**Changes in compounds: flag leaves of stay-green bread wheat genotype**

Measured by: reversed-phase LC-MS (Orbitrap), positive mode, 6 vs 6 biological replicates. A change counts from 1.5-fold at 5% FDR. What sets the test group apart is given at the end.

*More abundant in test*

| Name | Factor | Same direction in | q |
| --- | --- | --- | --- |
| Tyramine | 8.1x | 6/6 | 3e-06 |
| Tryptophan | 7.1x | 6/6 | 0.005 |
| 5-Hydroxytryptophan | 4.5x | 6/6 | 0.005 |
| Lysine | 4.3x | 6/6 | 0.01 |
| Agmatine sulfate | 3.9x | 6/6 | 0.005 |
| Kynurenine | 2.9x | 6/6 | 0.005 |
| N-alpha-Acetyllysine | 2.8x | 6/6 | 0.002 |
| Thiamine | 2.8x | 6/6 | 0.005 |
| Arginine | 2.6x | 6/6 | 0.03 |
| Homocysteine | 2.4x | 6/6 | 0.0007 |
| Pipecolic acid | 2.3x | 6/6 | 0.005 |
| Uridine | 2.2x | 6/6 | 0.0002 |
| Methionine | 2x | 6/6 | 0.002 |
| Histidine | 1.8x | 5/6 | 0.04 |

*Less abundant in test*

| Name | Factor | Same direction in | q |
| --- | --- | --- | --- |
| Xanthurenic acid | 3.7x | 6/6 | 0.005 |
| Pantothenic acid | 2.4x | 6/6 | 0.002 |
| Choline | 2.2x | 6/6 | 0.005 |
| Quinic acid | 2.2x | 6/6 | 0.001 |
| Nicotinic acid | 2.1x | 6/6 | 0.0002 |
| Spermidine | 2x | 6/6 | 0.02 |
| Pyridoxal | 1.7x | 6/6 | 0.002 |
| Guanine | 1.7x | 6/6 | 0.008 |
| Adenine | 1.7x | 6/6 | 0.005 |
| Riboflavin | 1.7x | 6/6 | 0.005 |
| N-Acetylserotonin | 1.6x | 3/3 | 0.03 |
| N-Acetylarginine | 1.6x | 6/6 | 0.02 |
| Taurine | 1.6x | 6/6 | 0.005 |

The two groups: high temperature vs control temperature, 7 days. A stay-green bread wheat genotype, which delays leaf senescence after flowering, was grown fully irrigated. At anthesis it was held at either control temperature (24 °C day/18 °C night) or high temperature (36 °C day/28 °C night). Flag leaves were harvested after 7 days and their polar extracts analysed by reversed-phase LC-MS in positive ion mode.

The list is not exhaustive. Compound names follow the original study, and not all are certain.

Heat raises tryptophan, 5-hydroxytryptophan and kynurenine, together with the amine tyramine and the arginine-derived agmatine. Lysine, its acetylated form and its catabolite pipecolic acid also rise. Several B-vitamin-related compounds decrease, including pantothenic acid, nicotinic acid, pyridoxal and riboflavin, whereas thiamine increases.